Transmembrane protein 178A (Tmem178a) in Mus musculus [Q9CZ16]

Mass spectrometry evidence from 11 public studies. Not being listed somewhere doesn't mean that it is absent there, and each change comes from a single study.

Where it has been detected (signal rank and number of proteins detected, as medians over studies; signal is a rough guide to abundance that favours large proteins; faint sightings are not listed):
- striatum [#3800 of 7800 (1 study)]
- kidney [#4600 of 8100 (2 studies, 3200 to 6000)]
- prefrontal cortex [#4100 of 6400 (1 study)]
- hypothalamus [#4300 of 6300 (1 study)]
- thalamus [#5200 of 8800 (1 study)]
- cerebral cortex [#5100 of 8600 (1 study)]
- brain [#5900 of 9400 (3 studies, 2800 to 6300)]

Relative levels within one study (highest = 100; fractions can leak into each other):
- brain 100, kidney 70, liver 34

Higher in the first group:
- brain of C57BL/6J mice; 4 weeks vs 1 week of age: 1.9-fold (n=9)

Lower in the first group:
- kidney of male mice; ischemia-reperfusion injury vs sham, both on control diet: 2-fold (n=3)
- isolated glomeruli of mice; anti-THSD7A IgG vs control IgG, in wild-type mice: 2.1-fold (n=7)

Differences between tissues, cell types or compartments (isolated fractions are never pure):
- Mus musculus; kidney vs brain: 1.4-fold lower (n=2)
- Mus musculus; liver vs brain: 3-fold lower (n=2)